# Neurexin-2 (Nrxn2) in Rattus norvegicus [Q63374]

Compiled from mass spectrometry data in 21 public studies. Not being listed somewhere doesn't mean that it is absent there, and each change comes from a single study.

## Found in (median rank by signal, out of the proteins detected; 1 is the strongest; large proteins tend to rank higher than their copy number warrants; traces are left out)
cerebrospinal fluid [no. 180 of 990 (1 study)]
lateral septum [no. 630 of 3800 (1 study)]
cortical neurons [no. 1400 of 4700 (1 study)]
hippocampus [no. 1900 of 6800 (4 studies, 1100 to 2200)]
medial amygdala [no. 1700 of 4500 (1 study)]
neurointermediate lobe of pituitary [no. 2200 of 7400 (2 studies, 1800 to 2700)]
frontal cortex [no. 2200 of 6700 (1 study)]
nucleus accumbens [no. 2200 of 5900 (2 studies, 1900 to 2500)]
brain [no. 1800 of 3200 (3 studies, 530 to 3000)]
cerebellum molecular layer [no. 2400 of 5100 (1 study)]
spinal cord [no. 2800 of 6200 (3 studies, 2300 to 3700)]
medial prefrontal cortex [no. 2400 of 4500 (1 study)]

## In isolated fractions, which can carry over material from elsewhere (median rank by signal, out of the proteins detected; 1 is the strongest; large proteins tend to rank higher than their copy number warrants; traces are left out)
cortical neurons, cell surface [no. 70 of 830 (1 study)]
cultured neurons, membranes [no. 560 of 2300 (1 study)]